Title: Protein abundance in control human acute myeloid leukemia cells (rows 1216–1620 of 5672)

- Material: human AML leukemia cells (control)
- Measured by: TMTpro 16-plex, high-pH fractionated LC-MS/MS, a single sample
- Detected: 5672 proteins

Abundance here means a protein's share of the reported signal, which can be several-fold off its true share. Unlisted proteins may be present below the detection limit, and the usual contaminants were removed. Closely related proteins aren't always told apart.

MAPKAPK2 (MAP kinase-activated protein kinase 2): 0.024%; B7ZB83 (cDNA, FLJ79447, highly similar to Nucleosome assembly protein 1-like 4): 0.024%; UBE2O ((E3-independent) E2 ubiquitin-conjugating enzyme): 0.024%; ARHGAP17 (Rho GTPase-activating protein 17): 0.024%; B2RAJ6 (Non-specific serine/threonine protein kinase): 0.023%; ARL1 (ADP-ribosylation factor-like protein 1): 0.023%; A0A096LPI6 (Utp12 domain-containing protein): 0.023%; WAS (Actin nucleation-promoting factor WAS): 0.023%; SEC23A (Protein transport protein Sec23A): 0.023%; SEPT7 (Septin): 0.023%; GNAS (Guanine nucleotide-binding protein G(s) subunit alpha isoforms XLas): 0.023%; SATB1 (DNA-binding protein SATB1): 0.023%; B4DMD3 (cDNA FLJ58174, highly similar to WW domain-binding protein 11): 0.023%; ANXA1 (Annexin A1): 0.023%; NAPA (Alpha-soluble NSF attachment protein): 0.023%; ZNF318 (Zinc finger protein 318): 0.023%; RPL11 (60S ribosomal protein L11): 0.023%; PKN1 (Serine/threonine-protein kinase N1): 0.023%; ZBTB33 (Transcriptional regulator Kaiso): 0.023%; HZGJ (Dynein axonemal assembly factor 10): 0.023%; TOMM40 (Mitochondrial import receptor subunit TOM40 homolog): 0.023%; MRPS22 (Small ribosomal subunit protein mS22): 0.023%; EIF2D (Eukaryotic translation initiation factor 2D): 0.023%; EEF1B2 (Elongation factor 1-beta): 0.023%; GMEB2 (Glucocorticoid modulatory element binding protein 2, isoform CRA_a): 0.023%; NOC3L (Nucleolar complex protein 3 homolog): 0.023%; PARVG (Parvin, gamma, isoform CRA_b): 0.023%; PPP5C (Serine/threonine-protein phosphatase): 0.023%; GMIP (GEM interacting protein, isoform CRA_b): 0.023%.
KDM3B (Lysine-specific demethylase 3B): 0.023%; SLC16A3 (Monocarboxylate transporter 4): 0.023%; MED24 (Mediator of RNA polymerase II transcription subunit 24): 0.023%; HIP1 (Huntingtin-interacting protein 1): 0.023%; B7Z705 (Chitinase domain-containing protein 1): 0.023%; FAM98B (Protein FAM98B): 0.023%; PEDS1-UBE2V1 (HCG2044781): 0.023%; NSDHL (Sterol-4-alpha-carboxylate 3-dehydrogenase, decarboxylating): 0.023%; TIAL1 (Nucleolysin TIAR): 0.023%; ABCB7 (ATP-binding cassette sub-family B member 7 isoform 1): 0.023%; SARS2 (Serine--tRNA ligase): 0.023%; RFC3 (Replication factor C (Activator 1) 3, 38kDa, isoform CRA_a): 0.023%; VWA8 (von Willebrand factor A domain-containing protein 8): 0.023%; FAM114A2 (Protein FAM114A2): 0.023%; RFC4 (Replication factor C subunit 4): 0.023%; BOP1 (Ribosome biogenesis protein BOP1): 0.023%; MYDGF (Myeloid-derived growth factor): 0.023%; A0A1U9X7R2 (Guanine nucleotide-binding protein-like 1): 0.023%; TUBB6 (Tubulin beta-6 chain): 0.023%; SF3A2 (SF3A2 protein): 0.023%; B4E1J8 (cDNA FLJ56285, highly similar to ADP-ribosylation factor-like protein 8B): 0.023%; B2RBE0 (cDNA, FLJ95462, highly similar to Homo sapiens fatty-acid-Coenzyme A ligase, long-chain 3 (FACL3),mRNA): 0.023%; HMBS (Hydroxymethylbilane synthase): 0.023%; PRMT5 (Protein arginine N-methyltransferase 5): 0.023%; EIF4A2 (Eukaryotic initiation factor 4A-II): 0.023%; TSN (Translin): 0.023%; VPS26A (Vacuolar protein sorting-associated protein 26A): 0.023%; ALDH9A1 (4-trimethylaminobutyraldehyde dehydrogenase): 0.023%; CTNNBL1 (Beta-catenin-like protein 1): 0.023%.
PPIP5K2 (Inositol hexakisphosphate and diphosphoinositol-pentakisphosphate kinase 2): 0.023%; ADSL (Adenylosuccinate lyase): 0.023%; VPS39 (Vam6/Vps39-like protein): 0.023%; IGF2BP1 (Insulin-like growth factor 2 mRNA-binding protein 1): 0.023%; TMF1 (TATA element modulatory factor): 0.022%; RPL4 (Large ribosomal subunit protein uL4): 0.022%; Q2TNB3 (Cell migration-inducing protein 22): 0.022%; WDR75 (WD repeat-containing protein 75): 0.022%; RAB11FIP1 (Rab11 family-interacting protein 1): 0.022%; SLIRP (SRA stem-loop-interacting RNA-binding protein, mitochondrial): 0.022%; DPP9 (Dipeptidyl peptidase 9): 0.022%; PBDC1 (Protein PBDC1): 0.022%; TUBG1 (Tubulin gamma-1 chain): 0.022%; PSME4 (Proteasome activator complex subunit 4): 0.022%; SLC27A2 (Long-chain fatty acid transport protein 2): 0.022%; A0A384N6A4 (10 kDa heat shock protein, mitochondrial): 0.022%; Q7Z4W8 (Heparin-binding protein HBp15): 0.022%; ANP32E (Acidic leucine-rich nuclear phosphoprotein 32 family member E): 0.022%; CALU (Calumenin): 0.022%; COPE (Coatomer subunit epsilon): 0.022%; DENND4A (C-myc promoter-binding protein): 0.022%; RANBP1 (RAN binding protein 1, isoform CRA_g): 0.022%; RABGGTA (Geranylgeranyl transferase type-2 subunit alpha): 0.022%; A0A7G6J4N4 (Ubiquitin carboxyl-terminal hydrolase): 0.022%; CIP2A (Protein CIP2A): 0.022%; B2R8V7 (cDNA, FLJ94082, highly similar to Homo sapiens interferon consensus sequence binding protein 1(ICSBP1), mRNA): 0.022%; OXSR1 (Serine/threonine-protein kinase OSR1): 0.022%; DDX41 (Probable ATP-dependent RNA helicase DDX41): 0.022%; hCG_18987 (Epididymis secretory sperm binding protein): 0.022%.
GCLC (Glutamate--cysteine ligase): 0.022%; DNTTIP2 (Deoxynucleotidyltransferase terminal-interacting protein 2): 0.022%; WDHD1 (WD repeat and HMG-box DNA-binding protein 1): 0.022%; DHX38 (Pre-mRNA-splicing factor ATP-dependent RNA helicase PRP16): 0.022%; PI4KA (Phosphatidylinositol 4-kinase alpha): 0.022%; EIF2AK2 (eIF2AK2 protein): 0.022%; THUMPD3 (THUMP domain containing 3, isoform CRA_a): 0.022%; SSR1 (Translocon-associated protein subunit alpha): 0.022%; ELAVL1 (ELAV-like protein 1): 0.022%; PSMA7 (Proteasome subunit alpha type): 0.022%; HEL-S-64p (Glutathione synthetase): 0.022%; MCCC1 (Methylcrotonoyl-CoA carboxylase 1 isoform 1): 0.022%; Q53FV3 (COP9 signalosome complex subunit 4): 0.022%; CMPK1 (UMP-CMP kinase): 0.022%; ACAP2 (Arf-GAP with coiled-coil, ANK repeat and PH domain-containing protein 2): 0.022%; FKBP3 (Peptidyl-prolyl cis-trans isomerase FKBP3): 0.022%; EPS15 (Epidermal growth factor receptor substrate 15): 0.022%; GYG1 (GYG1 protein): 0.022%; ABRAXAS2 (BRISC complex subunit Abraxas 2): 0.022%; HMGCL (Hydroxymethylglutaryl-CoA lyase, mitochondrial): 0.022%; SRPRB (Signal recognition particle receptor subunit beta): 0.022%; STK26 (Serine/threonine-protein kinase 26): 0.022%; PGM3 (Phosphoacetylglucosamine mutase): 0.022%; SEC61A1 (Protein transport protein Sec61 subunit alpha isoform 1): 0.022%; MORF4L1 (Mortality factor 4-like protein 1): 0.022%; RAB18 (Ras-related protein Rab-18): 0.022%; A0A384MTQ5 (Terpene cyclase/mutase family member): 0.022%; TPD52L2 (Tumor protein D54): 0.022%; COPS5 (COP9 constitutive photomorphogenic homolog subunit 5 (Arabidopsis), isoform CRA_a): 0.022%.
BPTF (Nucleosome-remodeling factor subunit BPTF): 0.022%; ARHGAP15 (Rho GTPase-activating protein 15): 0.022%; B3KXW5 (AP-1 complex subunit gamma): 0.022%; PPP2R1B (Serine/threonine-protein phosphatase 2A 65 kDa regulatory subunit A beta isoform): 0.022%; CARM1 (Histone-arginine methyltransferase CARM1): 0.022%; PPP1CA (Serine/threonine-protein phosphatase PP1-alpha catalytic subunit): 0.022%; SAR1A (Small COPII coat GTPase SAR1A): 0.022%; A8K6Q4 (cDNA FLJ76888, highly similar to Homo sapiens RNA binding motif protein 6 (RBM6), mRNA): 0.022%; STAT5A (Signal transducer and activator of transcription): 0.022%; ZNF516 (Zinc finger protein 516): 0.022%; AKR1A1 (Aldo-keto reductase family 1 member A1): 0.022%; PHB2 (Prohibitin-2): 0.021%; DHPS (Deoxyhypusine synthase): 0.021%; CRYBG1 (Beta/gamma crystallin domain-containing protein 1): 0.021%; ATP6V1E1 (ATPase, H+ transporting, lysosomal 31kDa, V1 subunit E isoform 1): 0.021%; ROCK1 (Rho-associated protein kinase): 0.021%; AFG2B (ATPase family gene 2 protein homolog B): 0.021%; MCTS1 (Malignant T-cell-amplified sequence 1): 0.021%; CNP (2',3'-cyclic-nucleotide 3'-phosphodiesterase): 0.021%; PSMB10 (Proteasome subunit beta type-10): 0.021%; Q9Y3E8 (CGI-150 protein): 0.021%; ZC3H4 (Zinc finger CCCH domain-containing protein 4): 0.021%; BMS1 (Ribosome biogenesis protein BMS1 homolog): 0.021%; ADA (Adenosine deaminase): 0.021%; HTT (Huntingtin): 0.021%; IGF2BP3 (Insulin-like growth factor 2 mRNA-binding protein 3): 0.021%; CYCS (Cytochrome c): 0.021%; DCPS (m7GpppX diphosphatase): 0.021%; RBM42 (RNA-binding protein 42): 0.021%.
RPRD1B (Regulation of nuclear pre-mRNA domain-containing protein 1B): 0.021%; GTPBP10 (GTP-binding protein 10): 0.021%; B4DPD5 (Ubiquitin thioesterase): 0.021%; ERO1A (ERO1-like protein alpha): 0.021%; RBBP7 (RBBP7 protein): 0.021%; ERP44 (Endoplasmic reticulum resident protein 44): 0.021%; CAB39 (Calcium-binding protein 39): 0.021%; CUL1 (Cullin 1): 0.021%; TASOR (Protein TASOR): 0.021%; H2AX (Histone H2AX): 0.021%; OSBPL8 (Oxysterol-binding protein-related protein 8): 0.021%; NDUFV3 (NADH dehydrogenase [ubiquinone] flavoprotein 3, mitochondrial): 0.021%; RAVER1 (Ribonucleoprotein PTB-binding 1): 0.021%; B2RDX0 (cDNA, FLJ96805, highly similar to Homo sapiens SHC SH2-domain binding protein 1 (SHCBP1), mRNA): 0.021%; LEMD3 (Inner nuclear membrane protein Man1): 0.021%; ALDH1B1 (Aldehyde dehydrogenase X, mitochondrial): 0.021%; STOML2 (Stomatin-like protein 2, mitochondrial): 0.021%; TP53BP1 (TP53-binding protein 1): 0.021%; C7orf24 (Gamma-glutamylcyclotransferase): 0.021%; ETHE1 (Persulfide dioxygenase ETHE1, mitochondrial): 0.021%; B3KW50 (cDNA FLJ42130 fis, clone TESTI2014716, highly similar to G-rich sequence factor 1): 0.021%; DNAJC3 (DnaJ homolog subfamily C member 3): 0.021%; TRAF2 (TNF receptor-associated factor): 0.021%; NUP62 (Nuclear pore glycoprotein p62): 0.021%; ATP5PD (ATP synthase peripheral stalk subunit d, mitochondrial): 0.021%; ZMYM2 (Zinc finger MYM-type protein 2): 0.021%; UBE2I (SUMO-conjugating enzyme UBC9): 0.021%; PFDN2 (Prefoldin subunit 2): 0.021%; POGZ (Pogo transposable element with ZNF domain): 0.021%.
A8K6Q9 (cDNA FLJ75882, highly similar to Homo sapiens spastic paraplegia 20, spartin (Troyer syndrome) (SPG20), mRNA): 0.021%; GNL2 (Nucleolar GTP-binding protein 2): 0.021%; NEK9 (Serine/threonine-protein kinase Nek9): 0.021%; SEPTIN2 (Septin-2): 0.021%; LMAN1 (Protein ERGIC-53): 0.021%; NDUFV2 (NADH dehydrogenase [ubiquinone] flavoprotein 2, mitochondrial): 0.021%; STRBP (Spermatid perinuclear RNA-binding protein): 0.021%; MED14 (Mediator of RNA polymerase II transcription subunit 14): 0.021%; RALY (RNA-binding protein Raly): 0.021%; INPPL1 (Phosphatidylinositol 3,4,5-trisphosphate 5-phosphatase 2): 0.021%; CLASP2 (CLIP-associating protein 2): 0.021%; HMMR (Hyaluronan mediated motility receptor): 0.021%; WASH2P (WAS protein family homolog 2): 0.021%; PITPNB (Phosphatidylinositol transfer protein beta isoform): 0.021%; APBB1IP (Amyloid beta A4 precursor protein-binding family B member 1-interacting protein): 0.021%; TCEB1 (Elongin-C): 0.021%; LMO7 (LIM domain only protein 7): 0.021%; USP9X (Ubiquitin carboxyl-terminal hydrolase 9X): 0.021%; HK2 (Hexokinase): 0.021%; NAP1L1 (Nucleosome assembly protein 1-like 1): 0.021%; A0A384P5L6 (Fumarylacetoacetase): 0.021%; DUS3L (tRNA-dihydrouridine(47) synthase [NAD(P)(+)]-like): 0.021%; RBBP6 (E3 ubiquitin-protein ligase RBBP6): 0.021%; SMC6 (Structural maintenance of chromosomes 6): 0.021%; B2RAN0 (DNA helicase): 0.021%; CKAP2 (Cytoskeleton associated protein 2): 0.021%; UGDH (UDP-glucose 6-dehydrogenase): 0.021%; HECTD1 (E3 ubiquitin-protein ligase): 0.021%; MTIF2 (Translation initiation factor IF-2, mitochondrial): 0.021%.
CNOT3 (CCR4-NOT transcription complex, subunit 3, isoform CRA_a): 0.021%; MCCC2 (Methylcrotonoyl-CoA carboxylase): 0.021%; CNOT10 (CCR4-NOT transcription complex subunit 10): 0.021%; TIPRL (TIP41-like protein): 0.021%; NBAS (NBAS subunit of NRZ tethering complex): 0.021%; MRPS35 (Small ribosomal subunit protein mS35): 0.021%; UBE2S (Ubiquitin-conjugating enzyme E2 S): 0.021%; LUZP1 (Leucine zipper protein 1): 0.021%; POP1 (Ribonucleases P/MRP protein subunit POP1): 0.021%; Q53ET7 (Serine hydroxymethyltransferase): 0.021%; SFRS3 (Epididymis secretory sperm binding protein): 0.021%; THADA (tRNA (32-2'-O)-methyltransferase regulator THADA): 0.021%; USP39 (Ubiquitin carboxyl-terminal hydrolase 39): 0.021%; WASHC5 (WASH complex subunit 5): 0.021%; B4DM97 (cDNA FLJ55002, highly similar to Alpha-centractin): 0.02%; DGKZ (Diacylglycerol kinase zeta): 0.02%; MECR (Enoyl-[acyl-carrier-protein] reductase, mitochondrial): 0.02%; MAPK1 (Mitogen-activated protein kinase): 0.02%; MED23 (Mediator of RNA polymerase II transcription subunit 23): 0.02%; TRIM22 (E3 ubiquitin-protein ligase TRIM22): 0.02%; COPS2 (COP9 signalosome complex subunit 2): 0.02%; MRPL12 (Large ribosomal subunit protein bL12m): 0.02%; PPP1R9B (Neurabin-2): 0.02%; MRPL37 (Large ribosomal subunit protein mL37): 0.02%; COG7 (Conserved oligomeric Golgi complex subunit 7): 0.02%; PLXNB2 (Plexin-B2): 0.02%; ARPC1B (Actin-related protein 2/3 complex subunit): 0.02%; DCUN1D1 (DCN1-like protein 1): 0.02%; EPHX1 (Epoxide hydrolase): 0.02%.
PRRC1 (Protein PRRC1): 0.02%; A8K8K1 (RNA 3'-terminal-phosphate cyclase (ATP)): 0.02%; E9KL30 (Proteasome subunit beta): 0.02%; SFXN1 (Sideroflexin-1): 0.02%; LIG1 (DNA ligase 1): 0.02%; POLR1E (DNA-directed RNA polymerase I subunit RPA49): 0.02%; RFC1 (Replication factor C subunit 1): 0.02%; RPL6 (60S ribosomal protein L6): 0.02%; POLR1C (DNA-directed RNA polymerases I and III subunit RPAC1): 0.02%; B4DUI8 (cDNA FLJ52761, highly similar to Actin, aortic smooth muscle): 0.02%; DCAF13 (DDB1- and CUL4-associated factor 13): 0.02%; WDR4 (tRNA (guanine-N(7)-)-methyltransferase non-catalytic subunit WDR4): 0.02%; MTA2 (Metastasis associated 1 family, member 2, isoform CRA_a): 0.02%; SMC5 (Structural maintenance of chromosomes protein 5): 0.02%; SMAP (Small acidic protein): 0.02%; BAG5 (BCL2-associated athanogene 5): 0.02%; TMEM43 (Transmembrane protein 43): 0.02%; AP3S1 (AP-3 complex subunit sigma-1): 0.02%; DDOST (Dolichyl-diphosphooligosaccharide--protein glycosyltransferase 48 kDa subunit): 0.02%; ZYX (Zyxin): 0.02%; TTC1 (Tetratricopeptide repeat protein 1): 0.02%; BRIX1 (Ribosome biogenesis protein BRX1 homolog): 0.02%; LARP4B (La-related protein 4B): 0.02%; DBN1 (Drebrin A): 0.02%; IKZF1 (DNA-binding protein Ikaros): 0.02%; CUL2 (Cullin-2): 0.02%; PPWD1 (Peptidylprolyl isomerase domain and WD repeat-containing protein 1): 0.02%; UQCC2 (Ubiquinol-cytochrome-c reductase complex assembly factor 2): 0.02%; RRP9 (U3 small nucleolar RNA-interacting protein 2): 0.02%.
RPL21 (60S ribosomal protein L21): 0.02%; B3KU05 (Trafficking protein particle complex subunit 11): 0.02%; CYB5R3 (Cytochrome-b5 reductase): 0.02%; ABHD10 (Palmitoyl-protein thioesterase ABHD10, mitochondrial): 0.02%; LRSAM1 (E3 ubiquitin-protein ligase LRSAM1): 0.02%; ROCK2 (Rho-associated protein kinase): 0.02%; B4DWL6 (cDNA FLJ55806, highly similar to Golgi phosphoprotein 3): 0.02%; TIMELESS (Protein timeless homolog): 0.02%; MIA2 (Melanoma inhibitory activity protein 2): 0.02%; GK (Glycerol kinase): 0.02%; CHI3L1 (Chitinase-3-like protein 1): 0.02%; OS9 (Protein OS-9): 0.02%; MRPL50 (Large ribosomal subunit protein mL50): 0.02%; UQCRC1 (Cytochrome b-c1 complex subunit 1, mitochondrial): 0.02%; NOP9 (Nucleolar protein 9): 0.02%; NCSTN (Nicastrin): 0.02%; SLTM (SAFB-like transcription modulator): 0.02%; ALDH3A2 (Aldehyde dehydrogenase family 3 member A2): 0.02%; YY1 (Transcriptional repressor protein YY1): 0.02%; PCID2 (PCI domain-containing protein 2): 0.02%; LAS1L (Ribosomal biogenesis protein LAS1L): 0.02%; RXRB (Retinoid X nuclear receptor beta): 0.02%; DAZAP1 (DAZ associated protein 1 isoform 1): 0.02%; RPS16 (Small ribosomal subunit protein uS9): 0.02%; MAGOH (Protein mago nashi homolog): 0.02%; UTP14A (U3 small nucleolar RNA-associated protein 14 homolog A): 0.02%; ZC3H14 (Zinc finger CCCH domain-containing protein 14): 0.02%; OXA1L (Mitochondrial inner membrane protein OXA1L): 0.02%; EWSR1 (RNA-binding protein EWS): 0.02%.
DHX36 (ATP-dependent DNA/RNA helicase DHX36): 0.02%; TRIP6 (Thyroid receptor-interacting protein 6): 0.02%; CACYBP (Calcyclin-binding protein): 0.02%; TARS2 (Threonine--tRNA ligase, mitochondrial): 0.019%; PPP1R7 (Protein phosphatase 1, regulatory subunit 7, isoform CRA_b): 0.019%; FDFT1 (Squalene synthase): 0.019%; UBE3C (Ubiquitin-protein ligase E3C): 0.019%; TECR (Very-long-chain enoyl-CoA reductase): 0.019%; PRKAG1 (5'-AMP-activated protein kinase subunit gamma-1): 0.019%; PABPC4 (Polyadenylate-binding protein): 0.019%; PFDN5 (Prefoldin subunit 5): 0.019%; NPLOC4 (Nuclear protein localization protein 4 homolog): 0.019%; COG2 (Conserved oligomeric Golgi complex subunit 2): 0.019%; A0A140VJI7 (Testicular tissue protein Li 61): 0.019%; PTPN12 (Tyrosine-protein phosphatase non-receptor type 12): 0.019%; B2RA52 (cDNA, FLJ94700, highly similar to Homo sapiens interleukin-1 receptor-associated kinase 3 (IRAK3), mRNA): 0.019%; PSMB3 (Proteasome subunit beta): 0.019%; TRIP4 (Activating signal cointegrator 1): 0.019%; B4DV02 (cDNA FLJ53477, highly similar to Calcium/calmodulin-dependent protein kinase kinase 2): 0.019%; ERCC5 (DNA excision repair protein ERCC-5): 0.019%; DNAJC2 (DnaJ homolog subfamily C member 2): 0.019%; DAP3 (Small ribosomal subunit protein mS29): 0.019%; HEL-S-15 (Cofilin-1): 0.019%; RBM10 (Epididymis secretory sperm binding protein): 0.019%; ATAD1 (Outer mitochondrial transmembrane helix translocase): 0.019%; ITGA5 (Integrin, alpha 5 (Fibronectin receptor, alpha polypeptide), isoform CRA_b): 0.019%; B2R6S9 (cDNA, FLJ93097, highly similar to Homo sapiens low density lipoprotein receptor-related protein associated protein 1 (LRPAP1), mRNA): 0.019%; AK3 (GTP:AMP phosphotransferase AK3, mitochondrial): 0.019%; KIF14 (Kinesin-like protein KIF14): 0.019%.
AARS2 (Alanine--tRNA ligase, mitochondrial): 0.019%; KPNA2 (Importin subunit alpha-1): 0.019%; A8K8N5 (cDNA FLJ76940, highly similar to Homo sapiens ubiquitin specific peptidase 8 (USP8), mRNA): 0.019%; RPP30 (Ribonuclease P protein subunit p30): 0.019%; ITSN2 (Intersectin 2): 0.019%; LSM2 (U6 snRNA-associated Sm-like protein LSm2): 0.019%; ERCC3 (General transcription and DNA repair factor IIH helicase/translocase subunit XPB): 0.019%; GLA (Alpha-galactosidase A): 0.019%; WDR12 (Ribosome biogenesis protein WDR12): 0.019%; KPNA3 (Importin subunit alpha-4): 0.019%; UBE2L3 (Ubiquitin-conjugating enzyme E2L 3, isoform CRA_a): 0.019%; B2R880 (ADP-ribosyl cyclase/cyclic ADP-ribose hydrolase 1): 0.019%; FMNL1 (Formin-like protein 1): 0.019%; B4DTK7 (cDNA FLJ61387, highly similar to Homo sapiens conserved nuclear protein NHN1 (NHN1), mRNA): 0.019%; SNAP23 (Synaptosomal-associated protein): 0.019%; RPIA (Ribose-5-phosphate isomerase): 0.019%; HMGN1 (Non-histone chromosomal protein HMG-14): 0.019%; NELFB (Negative elongation factor B): 0.019%; A8K5U9 (cDNA FLJ75056, highly similar to Homo sapiens phosphatidylinositol binding clathrin assembly protein (PICALM), mRNA): 0.019%; CSNK2A1 (Casein kinase II subunit alpha): 0.019%; EP300 (Histone acetyltransferase p300): 0.019%; PTER (N-acetyltaurine hydrolase): 0.019%; VAT1 (Vesicle amine transport protein 1 homolog (T californica), isoform CRA_a): 0.019%; GGH (Gamma-glutamyl hydrolase): 0.019%; PALM2AKAP2 (PALM2-AKAP2 fusion protein): 0.019%; TAX1BP1 (Tax1-binding protein 1): 0.019%; COPS6 (COP9 signalosome complex subunit 6): 0.019%; NDC1 (Nucleoporin NDC1): 0.019%; B4DRS6 (Sidoreflexin): 0.019%.
G3BP2 (Ras-GTPase activating protein SH3 domain-binding protein 2, isoform CRA_a): 0.019%; A8KA74 (cDNA FLJ76065): 0.019%; A8K6V6 (N-acetylglucosamine-6-sulfatase): 0.019%; RASA3 (Ras GTPase-activating protein 3): 0.019%; CHD1L (Chromodomain helicase DNA binding protein 1-like isoform A): 0.019%; MON2 (Protein MON2 homolog): 0.019%; INTS11 (Integrator complex subunit 11): 0.019%; UTP25 (U3 small nucleolar RNA-associated protein 25 homolog): 0.019%; PRKAA1 (5'-AMP-activated protein kinase catalytic subunit alpha-1): 0.019%; TYMP (Thymidine phosphorylase): 0.019%; MAP3K4 (Mitogen-activated protein kinase kinase kinase 4): 0.019%; HEATR3 (HEAT repeat-containing protein 3): 0.019%; FAM136A (Protein FAM136A): 0.019%; RARS2 (Arginine--tRNA ligase): 0.019%; ITPR1 (Inositol 1,4,5-trisphosphate receptor): 0.019%; COG5 (Conserved oligomeric Golgi complex subunit 5): 0.019%; CRYZ (Quinone oxidoreductase): 0.019%; NDUFV1 (NADH dehydrogenase [ubiquinone] flavoprotein 1, mitochondrial): 0.019%; B2R8A2 (cDNA, FLJ93804, highly similar to Homo sapiens gp25L2 protein (HSGP25L2G), mRNA): 0.019%; FLOT2 (Flotillin): 0.019%; DNAJA3 (DnaJ homolog subfamily A member 3, mitochondrial): 0.019%; PIN1 (Peptidyl-prolyl cis-trans isomerase NIMA-interacting 1): 0.019%; PSM8 (Proteasome subunit beta): 0.019%; PI4K2A (Phosphatidylinositol 4-kinase type 2-alpha): 0.019%; RRP8 (Ribosomal RNA-processing protein 8): 0.019%; hCG_23373 (ADP-ribosylation factor-like protein 2): 0.018%; SLC25A11 (Mitochondrial 2-oxoglutarate/malate carrier protein): 0.018%; HELLS (Lymphoid-specific helicase): 0.018%; DOCK5 (Dedicator of cytokinesis protein 5): 0.018%.
PRIM2 (DNA primase large subunit): 0.018%; ALDH4A1 (Multifunctional fusion protein): 0.018%; NUP37 (Nucleoporin Nup37): 0.018%; APMAP (Adipocyte plasma membrane-associated protein): 0.018%; EEF1E1 (Eukaryotic translation elongation factor 1 epsilon-1): 0.018%; TRMT1L (tRNA (guanine(27)-N(2))-dimethyltransferase): 0.018%; IDI1 (Isopentenyl-diphosphate Delta-isomerase 1): 0.018%; HAUS4 (HAUS augmin-like complex subunit 4): 0.018%; TRNT1 (CCA tRNA nucleotidyltransferase 1, mitochondrial): 0.018%; GTPBP1 (GTP-binding protein 1): 0.018%; CELF2 (CUGBP Elav-like family member 2): 0.018%; GOT1 (Aspartate aminotransferase, cytoplasmic): 0.018%; PSME3 (Proteasome (Prosome, macropain) activator subunit 3 (PA28 gamma Ki), isoform CRA_a): 0.018%; SMS (Spermine synthase): 0.018%; PAPSS1 (Bifunctional 3'-phosphoadenosine 5'-phosphosulfate synthase 1): 0.018%; B4E014 (Origin recognition complex subunit 3): 0.018%; A0A140VKC8 (GDP-L-fucose synthase): 0.018%; MRPL15 (39S ribosomal protein L15, mitochondrial): 0.018%; RNGTT (mRNA-capping enzyme): 0.018%; CDC42 (Cell division control protein 42 homolog): 0.018%; DNAJC21 (DnaJ homolog subfamily C member 21): 0.018%; SCRIB (SCRIB overlapping open reading frame protein): 0.018%; PALS2 (Protein PALS2): 0.018%; MPHOSPH1 (M-phase phosphoprotein 1, isoform CRA_a): 0.018%; NOL6 (Nucleolar protein 6): 0.018%; KPNA1 (Importin subunit alpha): 0.018%; RNASET2 (Ribonuclease T2): 0.018%; DAK (Triokinase/FMN cyclase): 0.018%.